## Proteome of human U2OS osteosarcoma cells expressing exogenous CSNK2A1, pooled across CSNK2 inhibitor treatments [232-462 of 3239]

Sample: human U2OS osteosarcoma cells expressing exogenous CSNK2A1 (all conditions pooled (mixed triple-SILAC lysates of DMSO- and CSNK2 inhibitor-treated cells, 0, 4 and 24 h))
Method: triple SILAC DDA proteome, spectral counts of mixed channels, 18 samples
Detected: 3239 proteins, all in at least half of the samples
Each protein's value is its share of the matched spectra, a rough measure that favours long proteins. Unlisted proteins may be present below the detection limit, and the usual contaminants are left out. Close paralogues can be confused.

rank	gene	protein	abundance (%)
232	NUMA1	Nuclear mitotic apparatus protein 1	0.09
233	VARS1	Valine--tRNA ligase	0.09
234	HNRNPA3	Heterogeneous nuclear ribonucleoprotein A3	0.089
235	TGM2	Protein-glutamine gamma-glutamyltransferase 2	0.089
236	PPP1CB	Serine/threonine-protein phosphatase PP1-beta catalytic subunit	0.089
237	RPS9	Small ribosomal subunit protein uS4	0.089
238	HYOU1	Hypoxia up-regulated protein 1	0.089
239	RPL3/RPL3L	Large ribosomal subunit protein uL3	0.089
240	HNRNPD	Heterogeneous nuclear ribonucleoprotein D0	0.089
241	MCM5	DNA replication licensing factor MCM5	0.088
242	SSB	Lupus La protein	0.088
243	HMGCS1	Hydroxymethylglutaryl-CoA synthase, cytoplasmic	0.088
244	NAP1L1	Nucleosome assembly protein 1-like 1	0.088
245	TUBB2B	Tubulin beta-2B chain	0.087
246	MCM2	DNA replication licensing factor MCM2	0.087
247	SEPTIN9	Septin-9	0.087
248	CNDP2	Cytosolic non-specific dipeptidase	0.086
249	ACTA2/ACTG2	Actin, aortic smooth muscle	0.086
250	MVP	Major vault protein	0.085
251	SF3A1	Splicing factor 3A subunit 1	0.085
252	TNPO1	Transportin-1	0.085
253	PSMC2	26S proteasome regulatory subunit 7	0.085
254	EIF3CL/EIF3C	Eukaryotic translation initiation factor 3 subunit C-like protein	0.084
255	RECQL	ATP-dependent DNA helicase Q1	0.084
256	GNB2	Guanine nucleotide-binding protein G(I)/G(S)/G(T) subunit beta-2	0.084
257	KIF5B	Kinesin-1 heavy chain	0.084
258	H3C1/H3-4/H3-5	Histone H3.1	0.083
259	APEX1	DNA repair nuclease/redox regulator APEX1	0.083
260	ARHGDIA	Rho GDP-dissociation inhibitor 1	0.083
261	G3BP1	Ras GTPase-activating protein-binding protein 1	0.082
262	HADHB	Trifunctional enzyme subunit beta, mitochondrial	0.082
263	HMGB1P1/HMGB1	High mobility group protein B1-like 1	0.082
264	ANP32D/ANP32A	Acidic leucine-rich nuclear phosphoprotein 32 family member D	0.082
265	FABP5P3/FABP5	Putative fatty acid-binding protein 5-like protein 3	0.082
266	PSMC6	26S proteasome regulatory subunit 10B	0.082
267	HNRNPCL2/HNRNPCL3/HNRNPCL1/…	Heterogeneous nuclear ribonucleoprotein C-like 2	0.081
268	HNRNPH1	Heterogeneous nuclear ribonucleoprotein H	0.081
269	RPL7	Large ribosomal subunit protein uL30	0.08
270	PCNA	Proliferating cell nuclear antigen	0.08
271	RPS18	Small ribosomal subunit protein uS13	0.08
272	RANGAP1	Ran GTPase-activating protein 1	0.08
273	COPA	Coatomer subunit alpha	0.08
274	MYO1C	Unconventional myosin-Ic	0.08
275	PRPF19	Pre-mRNA-processing factor 19	0.08
276	CAPN2	Calpain-2 catalytic subunit	0.079
277	UBB/UBC/RPS27A/…	Polyubiquitin-B	0.079
278	SEC24C	Protein transport protein Sec24C	0.079
279	RCC2	Protein RCC2	0.079
280	RPS7	Small ribosomal subunit protein eS7	0.078
281	RPL10A	Large ribosomal subunit protein uL1	0.078
282	PSMD11	26S proteasome non-ATPase regulatory subunit 11	0.078
283	SSRP1	FACT complex subunit SSRP1	0.078
284	EIF3D	Eukaryotic translation initiation factor 3 subunit D	0.078
285	ACO2	Aconitate hydratase, mitochondrial	0.078
286	MARS1	Methionine--tRNA ligase, cytoplasmic	0.077
287	CTPS1/CTPS2	CTP synthase 1	0.077
288	EIF3L	Eukaryotic translation initiation factor 3 subunit L	0.077
289	HUWE1	E3 ubiquitin-protein ligase HUWE1	0.077
290	ESYT1	Extended synaptotagmin-1	0.077
291	PSMA7/PSMA8	Proteasome subunit alpha type-7	0.077
292	ACADVL	Very long-chain specific acyl-CoA dehydrogenase, mitochondrial	0.076
293	RUVBL1	RuvB-like 1	0.076
294	RPN2	Dolichyl-diphosphooligosaccharide--protein glycosyltransferase subunit 2	0.076
295	EIF2S3/EIF2S3B	Eukaryotic translation initiation factor 2 subunit 3	0.076
296	MCM6	DNA replication licensing factor MCM6	0.075
297	GNAT3/GNAI2/GNAT1/…	Guanine nucleotide-binding protein G(t) subunit alpha-3	0.075
298	IDH1	Isocitrate dehydrogenase [NADP] cytoplasmic	0.074
299	SF3B2	Splicing factor 3B subunit 2	0.074
300	PGRMC1	Membrane-associated progesterone receptor component 1	0.074
301	COPG1	Coatomer subunit gamma-1	0.073
302	CANX	Calnexin	0.073
303	CCAR2	Cell cycle and apoptosis regulator protein 2	0.073
304	RNH1	Ribonuclease inhibitor	0.073
305	YWHAB	14-3-3 protein beta/alpha	0.073
306	MSH6	DNA mismatch repair protein Msh6	0.073
307	NIN/RRBP1	Ninein	0.073
308	KHSRP	Far upstream element-binding protein 2	0.072
309	TFRC	Transferrin receptor protein 1	0.072
310	EIF3M	Eukaryotic translation initiation factor 3 subunit M	0.071
311	CDK1	Cyclin-dependent kinase 1	0.071
312	SHMT2	Serine hydroxymethyltransferase, mitochondrial	0.071
313	HSD17B10	3-hydroxyacyl-CoA dehydrogenase type-2	0.07
314	RTCB	RNA-splicing ligase RtcB homolog	0.07
315	CYB5R3	NADH-cytochrome b5 reductase 3	0.069
316	EIF4G2	Eukaryotic translation initiation factor 4 gamma 2	0.069
317	CKAP4	Cytoskeleton-associated protein 4	0.069
318	EIF4A3	Eukaryotic initiation factor 4A-III	0.069
319	U2AF2	Splicing factor U2AF 65 kDa subunit	0.069
320	PCBP2	Poly(rC)-binding protein 2	0.068
321	EEF1A2	Elongation factor 1-alpha 2	0.068
322	PARK7	Parkinson disease protein 7	0.068
323	RPL8	Large ribosomal subunit protein uL2	0.068
324	CAND1	Cullin-associated NEDD8-dissociated protein 1	0.068
325	SOD1	Superoxide dismutase [Cu-Zn]	0.068
326	CS	Citrate synthase, mitochondrial	0.068
327	STRAP	Serine-threonine kinase receptor-associated protein	0.068
328	CAPN1	Calpain-1 catalytic subunit	0.068
329	YBX3	Y-box-binding protein 3	0.067
330	TMPO	Lamina-associated polypeptide 2, isoform alpha	0.067
331	H1-1	Histone H1.1	0.067
332	PSMC5	26S proteasome regulatory subunit 8	0.067
333	PRDX3	Thioredoxin-dependent peroxide reductase, mitochondrial	0.066
334	PSMC3	26S proteasome regulatory subunit 6A	0.066
335	NARS1	Asparagine--tRNA ligase, cytoplasmic	0.066
336	LCP1/PLS3	Plastin-2	0.066
337	RBBP4	Histone-binding protein RBBP4	0.065
338	PRMT1	Protein arginine N-methyltransferase 1	0.065
339	DHX15	ATP-dependent RNA helicase DHX15	0.065
340	AGPS	Alkyldihydroxyacetonephosphate synthase, peroxisomal	0.065
341	AKR1A1	Aldo-keto reductase family 1 member A1	0.065
342	HSPE1	10 kDa heat shock protein, mitochondrial	0.065
343	SERPINH1	Serpin H1	0.065
344	CAPNS1/CAPNS2	Calpain small subunit 1	0.064
345	UQCRC2	Cytochrome b-c1 complex subunit 2, mitochondrial	0.064
346	NOP2	28S rRNA (cytosine(4447)-C(5))-methyltransferase	0.064
347	LTA4H	Leukotriene A-4 hydrolase	0.064
348	FH	Fumarate hydratase, mitochondrial	0.064
349	ALDH7A1	Alpha-aminoadipic semialdehyde dehydrogenase	0.064
350	TYMS	Thymidylate synthase	0.064
351	PRDX6	Peroxiredoxin-6	0.064
352	SETSIP/SET	Protein SETSIP	0.063
353	SUPT16H	FACT complex subunit SPT16	0.063
354	RUVBL2	RuvB-like 2	0.063
355	TRAP1	Heat shock protein 75 kDa, mitochondrial	0.063
356	TPR	Nucleoprotein TPR	0.063
357	PRKCSH	Glucosidase 2 subunit beta	0.063
358	RSL1D1	Ribosomal L1 domain-containing protein 1	0.062
359	MYL6B/MYL6	Myosin light chain 6B	0.062
360	STAT1	Signal transducer and activator of transcription 1-alpha/beta	0.062
361	VPS35	Vacuolar protein sorting-associated protein 35	0.062
362	SEPTIN2	Septin-2	0.062
363	CKAP5	Cytoskeleton-associated protein 5	0.062
364	GLS	Glutaminase kidney isoform, mitochondrial	0.061
365	ERP29	Endoplasmic reticulum resident protein 29	0.061
366	DCTN1	Dynactin subunit 1	0.061
367	UGDH	UDP-glucose 6-dehydrogenase	0.061
368	CTNNA1	Catenin alpha-1	0.061
369	SLC25A3	Solute carrier family 25 member 3	0.061
370	RPS13	Small ribosomal subunit protein uS15	0.061
371	MYL12B/MYL12A	Myosin regulatory light chain 12B	0.061
372	SLC25A6	ADP/ATP translocase 3	0.061
373	PPM1G	Protein phosphatase 1G	0.06
374	HDGF	Hepatoma-derived growth factor	0.06
375	RAB7A	Ras-related protein Rab-7a	0.06
376	PSMA5	Proteasome subunit alpha type-5	0.06
377	FDXR	NADPH:adrenodoxin oxidoreductase, mitochondrial	0.06
378	CNN3	Calponin-3	0.06
379	CSNK2A1/CSNK2A3	Casein kinase II subunit alpha	0.06
380	RPL10/RPL10L	Large ribosomal subunit protein uL16	0.06
381	NUDC	Nuclear migration protein nudC	0.06
382	NAT10	RNA cytidine acetyltransferase	0.06
383	RPL18A	Large ribosomal subunit protein eL20	0.06
384	RBM14	RNA-binding protein 14	0.06
385	TRO/MAGED2	Trophinin	0.059
386	FUS	RNA-binding protein FUS	0.059
387	DDX6	Probable ATP-dependent RNA helicase DDX6	0.059
388	RPL9	Large ribosomal subunit protein uL6	0.059
389	WDR1	WD repeat-containing protein 1	0.059
390	CAPZA1	F-actin-capping protein subunit alpha-1	0.059
391	RPS11	Small ribosomal subunit protein uS17	0.059
392	EIF3E	Eukaryotic translation initiation factor 3 subunit E	0.059
393	CHORDC1	Cysteine and histidine-rich domain-containing protein 1	0.058
394	NUP93	Nuclear pore complex protein Nup93	0.058
395	PSMD12	26S proteasome non-ATPase regulatory subunit 12	0.058
396	LRRC59	Leucine-rich repeat-containing protein 59	0.058
397	TOMM70	Mitochondrial import receptor subunit TOM70	0.058
398	IMMT	MICOS complex subunit MIC60	0.058
399	OLA1	Obg-like ATPase 1	0.058
400	ITGB1	Integrin beta-1	0.058
401	RPS5	Small ribosomal subunit protein uS7	0.058
402	OPG048	Ribonucleoside-diphosphate reductase small chain	0.058
403	C1QBP	Complement component 1 Q subcomponent-binding protein, mitochondrial	0.058
404	GLUD1/GLUD2	Glutamate dehydrogenase 1, mitochondrial	0.057
405	NOP58	Nucleolar protein 58	0.057
406	CAPZB	F-actin-capping protein subunit beta	0.057
407	OPG080	Ribonucleoside-diphosphate reductase large subunit	0.057
408	ASNS	Asparagine synthetase [glutamine-hydrolyzing]	0.057
409	RPL13	Large ribosomal subunit protein eL13	0.057
410	EIF3I	Eukaryotic translation initiation factor 3 subunit I	0.056
411	HSD17B4	Peroxisomal multifunctional enzyme type 2	0.056
412	CSDE1	Cold shock domain-containing protein E1	0.056
413	MACROH2A1	Core histone macro-H2A.1	0.056
414	AHSA1	Activator of 90 kDa heat shock protein ATPase homolog 1	0.056
415	ATP6V1A	V-type proton ATPase catalytic subunit A	0.056
416	ATP5PO	ATP synthase peripheral stalk subunit OSCP, mitochondrial	0.056
417	NOP56	Nucleolar protein 56	0.056
418	ACTR1A	Alpha-centractin	0.056
419	RPL12	Large ribosomal subunit protein uL11	0.055
420	ANXA13/ANXA11	Annexin A13	0.055
421	ADAR	Double-stranded RNA-specific adenosine deaminase	0.055
422	SNRNP70	U1 small nuclear ribonucleoprotein 70 kDa	0.055
423	MIF	Macrophage migration inhibitory factor	0.055
424	RTN4	Reticulon-4	0.055
425	LMNB2	Lamin-B2	0.055
426	RPLP2	Large ribosomal subunit protein P2	0.055
427	RPS12	Small ribosomal subunit protein eS12	0.055
428	MAPRE1	Microtubule-associated protein RP/EB family member 1	0.055
429	CAVIN1	Caveolae-associated protein 1	0.054
430	IGF2BP1/IGF2BP2	Insulin-like growth factor 2 mRNA-binding protein 1	0.054
431	DCTN2	Dynactin subunit 2	0.054
432	DPYSL4/DPYS/DPYSL3	Dihydropyrimidinase-related protein 4	0.054
433	VDAC3	Non-selective voltage-gated ion channel VDAC3	0.054
434	PSMA1	Proteasome subunit alpha type-1	0.054
435	AKAP12	A-kinase anchor protein 12	0.054
436	DBN1	Drebrin	0.054
437	EHD1	EH domain-containing protein 1	0.053
438	RPL30	Large ribosomal subunit protein eL30	0.053
439	UBQLN1	Ubiquilin-1	0.053
440	STOML2	Stomatin-like protein 2, mitochondrial	0.053
441	COPB1	Coatomer subunit beta	0.053
442	USP14	Ubiquitin carboxyl-terminal hydrolase 14	0.053
443	TWF2	Twinfilin-2	0.053
444	RRP12	RRP12-like protein	0.053
445	PPP2CB	Serine/threonine-protein phosphatase 2A catalytic subunit beta isoform	0.053
446	DDX3X/DDX3Y/DDX4	ATP-dependent RNA helicase DDX3X	0.053
447	ERO1A	ERO1-like protein alpha	0.053
448	BLVRB	Flavin reductase (NADPH)	0.053
449	FEN1	Flap endonuclease 1	0.052
450	PSMD3	26S proteasome non-ATPase regulatory subunit 3	0.052
451	SRSF2/SRSF8	Serine/arginine-rich splicing factor 2	0.052
452	EIF6	Eukaryotic translation initiation factor 6	0.052
453	ALDH18A1	Delta-1-pyrroline-5-carboxylate synthase	0.052
454	NSFL1C	NSFL1 cofactor p47	0.052
455	CUL4B	Cullin-4B	0.052
456	NAMPT	Nicotinamide phosphoribosyltransferase	0.052
457	COPB2	Coatomer subunit beta'	0.052
458	DLAT	Dihydrolipoyllysine-residue acetyltransferase component of pyruvate dehydrogenase complex, mitochondrial	0.052
459	PNP	Purine nucleoside phosphorylase	0.051
460	CTSD	Cathepsin D	0.051
461	ENO2	Gamma-enolase	0.051
462	ACTR3/ACTR3C/ACTR3B	Actin-related protein 3	0.051